Title: Rattus norvegicus Dhx34 (DExH-box helicase 34) [M0R9X1]

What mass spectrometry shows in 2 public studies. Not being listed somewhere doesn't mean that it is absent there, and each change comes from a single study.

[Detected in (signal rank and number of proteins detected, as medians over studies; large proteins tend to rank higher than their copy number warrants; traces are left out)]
INS-1E cells [#6600 of 10000 (1 study)]

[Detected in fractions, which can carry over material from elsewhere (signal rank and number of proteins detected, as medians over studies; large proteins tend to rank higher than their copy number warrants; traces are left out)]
INS-1E cells, nucleus [#2500 of 9300 (1 study)]

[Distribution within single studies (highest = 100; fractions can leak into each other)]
fractions of INS-1E cells: nucleus 100, membranes 14, whole 11, cytoplasm 6

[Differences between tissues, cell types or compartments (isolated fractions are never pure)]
nucleus vs total lysate, in Rattus norvegicus INS-1E cells: 8.1-fold higher (n=3)

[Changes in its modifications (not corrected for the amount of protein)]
S762 phosphorylation (M0R9X1): hyperosmotic stress vs untreated, in differentiated rat L6 myotubes: 1.9-fold higher (n=3)